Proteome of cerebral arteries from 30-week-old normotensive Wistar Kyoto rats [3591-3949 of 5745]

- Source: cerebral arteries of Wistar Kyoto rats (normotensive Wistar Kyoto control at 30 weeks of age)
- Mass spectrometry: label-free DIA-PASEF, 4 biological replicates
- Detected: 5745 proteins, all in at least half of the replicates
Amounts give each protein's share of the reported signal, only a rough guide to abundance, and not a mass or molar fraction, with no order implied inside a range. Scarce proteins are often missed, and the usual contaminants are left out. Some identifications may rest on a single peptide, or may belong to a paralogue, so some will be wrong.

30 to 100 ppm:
- Abcb10
- Acbd4 – Acyl-CoA-binding domain-containing protein 4
- Adam22
- Ago3
- Akap10
- Akt2 – RAC-beta serine/threonine-protein kinase
- Alg14 – UDP-N-acetylglucosamine transferase subunit ALG14
- Anks1a
- Antxr1 – Anthrax toxin receptor 1
- Apbb2
- Arfgap2 – ADP-ribosylation factor GTPase-activating protein 2
- Arhgef12
- Arhgef25 – Rho guanine nucleotide exchange factor 25
- Asap1 – Arf-GAP with SH3 domain, ANK repeat and PH domain-containing protein 1
- Atg12 – Ubiquitin-like protein ATG12
- Atg5 – Autophagy protein 5
- Avp – Vasopressin-neurophysin 2-copeptin
- Bak1
- Bves
- Ca2 – Carbonic anhydrase 2
- Cars1
- Casp7
- Cbfb
- Cbr4 – 3-oxoacyl-[acyl-carrier-protein] reductase
- Ccdc25
- Ccdc6
- Cct6b
- Cd2bp2
- Cdc26 – Anaphase-promoting complex subunit CDC26
- Cdh6 – Cadherin-6
- Cdk11b – Cyclin-dependent kinase 11B
- Cdk17 – Cyclin-dependent kinase 17
- Cdkn1b
- Chmp4c – Charged multivesicular body protein 4c
- Cib1 – Calcium and integrin-binding protein 1
- Clpx – ATP-dependent clpX-like chaperone, mitochondrial
- Cnnm2 – Metal transporter CNNM2
- Cnot1
- Commd4
- Coq7 – NADPH-dependent 3-demethoxyubiquinone 3-hydroxylase, mitochondrial
- Coq8a – Atypical kinase COQ8A, mitochondrial
- Cpm
- Cpne2
- Cpsf3
- Cpsf7 – Cleavage and polyadenylation specificity factor subunit 7
- Cyth3 – Cytohesin-3
- Dars2 – Aspartate--tRNA ligase, mitochondrial
- Dcbld2 – Discoidin, CUB and LCCL domain-containing protein 2
- Ddx21 – Nucleolar RNA helicase 2
- Dennd10
- Dennd4c
- Dera
- Derl1
- Dffa
- Dhx32
- Dkc1 – H/ACA ribonucleoprotein complex subunit DKC1
- Dlgap4 – Disks large-associated protein 4
- Dmap1
- Dmxl2
- Dock8
- Dynll1 – Dynein light chain 1, cytoplasmic
- Ece2
- Efr3a
- Eif2s3y – Eukaryotic translation initiation factor 2 subunit 3, Y-linked
- Eif4e3
- Elac2 – Zinc phosphodiesterase ELAC protein 2
- Elmod2
- Elp4
- Enoph1 – Enolase-phosphatase E1
- ENSRNOG00000064132
- Epb42
- Ephb4
- Erbin
- Exoc2 – Exocyst complex component 2
- Exog
- Exosc5
- F2 – Prothrombin
- Fadd
- Fads2 – Acyl-CoA 6-desaturase
- Faf1 – FAS-associated factor 1
- Fam3a
- Fbxo3 – F-box only protein 3
- Fcho2 – F-BAR domain only protein 2
- Fgl2
- Fhip2a
- Fhod1
- Fig4
- Fmnl3
- Fndc3b
- Fto – Alpha-ketoglutarate-dependent dioxygenase FTO
- Furin – Furin
- Gba2 – Non-lysosomal glucosylceramidase
- Gfus
- Glrx – Glutaredoxin-1
- Glyr1 – Cytokine-like nuclear factor N-PAC
- Golph3 – Golgi phosphoprotein 3
- Gorasp1 – Golgi reassembly-stacking protein 1
- Gpd1 – Glycerol-3-phosphate dehydrogenase [NAD(+)], cytoplasmic
- Grb14 – Growth factor receptor-bound protein 14
- Grk5 – G protein-coupled receptor kinase 5
- Grsf1
- Gtf2b – Transcription initiation factor IIB
- H1f10
- Hapln4
- Hbs1l – HBS1-like protein
- Hdac3 – Histone deacetylase 3
- Herc4 – Probable E3 ubiquitin-protein ligase HERC4
- Hikeshi – Protein Hikeshi
- Hmgb3
- Hmgcs1 – Hydroxymethylglutaryl-CoA synthase, cytoplasmic
- Hmgn2 – Non-histone chromosomal protein HMG-17
- Hopx – Homeodomain-only protein
- Hypk
- Igfbp5 – Insulin-like growth factor-binding protein 5
- Inpp1
- Irf2bpl – Probable E3 ubiquitin-protein ligase IRF2BPL
- Irgq
- Itpk1
- Kcmf1
- Klhdc7a
- Klhl22 – Kelch-like protein 22
- Lama2
- Limd1 – LIM domain-containing protein 1
- Lin7b – Protein lin-7 homolog B
- Lox – Protein-lysine 6-oxidase
- Lrig1
- Lrrc32
- Lrrc57 – Leucine-rich repeat-containing protein 57
- Ly6h
- Man2b2
- Map2k3
- Mbd2
- Mdk – Midkine
- Mdp1
- Mettl13
- Mettl26 – Methyltransferase-like 26
- Mfap2
- Mfap4
- Mpi – Mannose-6-phosphate isomerase
- Mre11 – Double-strand break repair protein MRE11
- mrpl11
- Mrpl48
- Mrps24
- Msrb2 – Methionine-R-sulfoxide reductase B2, mitochondrial
- Mta1 – Metastasis-associated protein MTA1
- Mtrf1l – Peptide chain release factor 1-like, mitochondrial
- Mtx3
- Mvk – Mevalonate kinase
- Myo1e – Unconventional myosin-Ie
- Naprt – Nicotinate phosphoribosyltransferase
- Nelfe
- Nfkb1 – Nuclear factor NF-kappa-B p105 subunit
- Nhsl2
- Nipbl
- Nktr
- Nop10
- Nop56
- Nop58 – Nucleolar protein 58
- Npm3
- Npr2 – Atrial natriuretic peptide receptor 2
- Npy – Pro-neuropeptide Y
- Nrp1 – Neuropilin-1
- Nsdhl – Sterol-4-alpha-carboxylate 3-dehydrogenase, decarboxylating
- Nudcd2 – NudC domain-containing protein 2
- Nudt16
- Numbl – Numb-like protein
- Nup160
- Nup37
- Nxf1 – Nuclear RNA export factor 1
- Obsl1 – Obscurin-like protein 1
- Ocrl – Inositol polyphosphate 5-phosphatase OCRL
- Olfml2a
- Opa3
- Os9 – Protein OS-9
- Osbpl1a – Oxysterol-binding protein-related protein 1
- Otud4
- Padi2 – Protein-arginine deiminase type-2
- Parp12
- Parvb
- Pdcl3 – Phosducin-like protein 3
- Pdk1 – [Pyruvate dehydrogenase (acetyl-transferring)] kinase isozyme 1, mitochondrial
- Pgs1
- Phgdh – D-3-phosphoglycerate dehydrogenase
- Pi4k2a – Phosphatidylinositol 4-kinase type 2-alpha
- Plg – Plasminogen
- Plrg1 – Pleiotropic regulator 1
- Plxnc1
- Pnpla6
- Polr1c
- Polr2e – DNA-directed RNA polymerases I, II, and III subunit RPABC1
- Pon3 – Serum paraoxonase/lactonase 3
- Ppil3 – Peptidyl-prolyl cis-trans isomerase-like 3
- Ppp1r2 – Protein phosphatase inhibitor 2
- Ppp1r9b – Neurabin-2
- Ppp3cb – Serine/threonine-protein phosphatase 2B catalytic subunit beta isoform
- Prkcg – Protein kinase C gamma type
- Prpf4b
- Prps2 – Ribose-phosphate pyrophosphokinase 2
- Ptdss2 – Phosphatidylserine synthase 2
- Ptk2b – Protein-tyrosine kinase 2-beta
- Ptprj
- Pum1
- Qrsl1 – Glutamyl-tRNA(Gln) amidotransferase subunit A, mitochondrial
- Qsox2
- Rab24
- Rabgap1
- Rabggtb – Geranylgeranyl transferase type-2 subunit beta
- Rasa3 – Ras GTPase-activating protein 3
- Rbck1 – RanBP-type and C3HC4-type zinc finger-containing protein 1
- Rbm15
- Rcc1
- Recql – ATP-dependent DNA helicase Q1
- Rictor
- Rimoc1
- Ripk3 – Receptor-interacting serine/threonine-protein kinase 3
- Rnf167 – E3 ubiquitin-protein ligase RNF167
- Robo1 – Roundabout homolog 1
- Ror2
- Rpa1
- Rpl6-ps6
- Rps6ka5
- Rps6kb1 – Ribosomal protein S6 kinase beta-1
- RT1-Bb – Rano class II histocompatibility antigen, B-1 beta chain
- Ryr2 – Ryanodine receptor 2
- Sbf1
- Scamp4 – Secretory carrier-associated membrane protein 4
- Scfd2
- Sec24d
- Sh3d19
- Sh3pxd2b
- Shroom2 – Protein Shroom2
- Sirt3
- Slc11a2 – Natural resistance-associated macrophage protein 2
- Slc12a7 – Solute carrier family 12 member 7
- Slc25a23
- Slc25a42 – Mitochondrial coenzyme A transporter SLC25A42
- Slc35b4
- Slc39a7 – Zinc transporter SLC39A7
- Slc4a2 – Anion exchange protein 2
- Slc9a1 – Sodium/hydrogen exchanger 1
- Sltm
- Smc5
- Smpd1
- Smyd5
- Snrnp40
- Snrpf
- Snu13 – NHP2-like protein 1
- Snx13
- Spem2 – Uncharacterized protein SPEM2
- Spryd4 – SPRY domain-containing protein 4
- Stambp – STAM-binding protein
- Stard10
- Stat2
- Stk16 – Serine/threonine-protein kinase 16
- Stk38
- Stk39 – STE20/SPS1-related proline-alanine-rich protein kinase
- Stmn1 – Stathmin
- Stox1
- Strip1
- Strn4
- Stx16
- Stxbp2 – Syntaxin-binding protein 2
- Supt16h
- Synj2 – Synaptojanin-2
- Tab1
- Tagln3 – Transgelin-3
- Tbc1d9b
- Tbl1x
- Tcp11l1
- Tead1
- Tgfbr2 – TGF-beta receptor type-2
- Thsd7a
- Tigar
- Timm8b – Mitochondrial import inner membrane translocase subunit Tim8 B
- Tmed3 – Transmembrane emp24 domain-containing protein 3
- Tmem123 – Porimin
- Tmem245 – Transmembrane protein 245
- Tmem38a – Trimeric intracellular cation channel type A
- Tmem41b – Transmembrane protein 41B
- Tmem51
- Tmem53
- Tmem62
- Tra2a
- Trappc13 – Trafficking protein particle complex subunit 13
- Trim21
- Trim32
- Trim36
- Tspan2 – Tetraspanin-2
- Ttc7b
- Tubb1
- Tubgcp4
- Ube2b – Ubiquitin-conjugating enzyme E2 B
- Ube2d2 – Ubiquitin-conjugating enzyme E2 D2
- Ube2r2
- Ube3a
- Uchl5
- Ufd1 – Ubiquitin recognition factor in ER-associated degradation protein 1
- Urgcp
- Usp19 – Ubiquitin carboxyl-terminal hydrolase 19
- Vps16
- Vps36 – Vacuolar protein-sorting-associated protein 36
- Vps50 – Syndetin
- Wdr91 – WD repeat-containing protein 91
- Wipi2 – WD repeat domain phosphoinositide-interacting protein 2
- Wnt6
- Wtip
- Xaf1
- Ybx3 – Y-box-binding protein 3
- Ykt6 – Synaptobrevin homolog YKT6
- Ypel5
- Ythdc2
- Zfp330
- Zfp37 – Zinc finger protein 37
- Zfp787
- Zpr1

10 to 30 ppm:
- Abcg3
- Ankle2 – Ankyrin repeat and LEM domain-containing protein 2
- Arr3 – Arrestin-C
- Bin3 – Bridging integrator 3
- C5h1orf50
- Cbx5
- Celf2 – CUGBP Elav-like family member 2
- Cldnd1
- Cpne6
- Dclk2 – Serine/threonine-protein kinase DCLK2
- ENSRNOG00000064416
- ENSRNOG00000069809 – Uncharacterized protein
- Fgd5
- Gnb5 – Guanine nucleotide-binding protein subunit beta-5
- Ireb2 – Iron-responsive element-binding protein 2
- Itch
- Itih4
- Lrrc58
- Lrrc8c – Volume-regulated anion channel subunit LRRC8C
- Lrsam1
- Man2c1 – Alpha-mannosidase 2C1
- Mgat2 – Alpha-1,6-mannosyl-glycoprotein 2-beta-N-acetylglucosaminyltransferase
- Mtif2
- Naalad2
- Nhlrc3
- Oxt – Oxytocin-neurophysin 1
- Prune2 – Protein prune homolog 2
- Ptar1
- Ptprf – Receptor-type tyrosine-protein phosphatase F
- Ripor1 – Rho family-interacting cell polarization regulator 1
- Rpap3 – RNA polymerase II-associated protein 3
- Rpl30 – Large ribosomal subunit protein eL30
- Slc4a1 – Band 3 anion transport protein
- Slc4a3 – Anion exchange protein 3
- Slco2a1 – Solute carrier organic anion transporter family member 2A1
- Stxbp5 – Syntaxin-binding protein 5
- Ten1
- Tpst1 – Protein-tyrosine sulfotransferase 1
- Trappc10
- Tsr1
- Vat1l
- Vsir
- Wars2
- Zfr – Zinc finger RNA-binding protein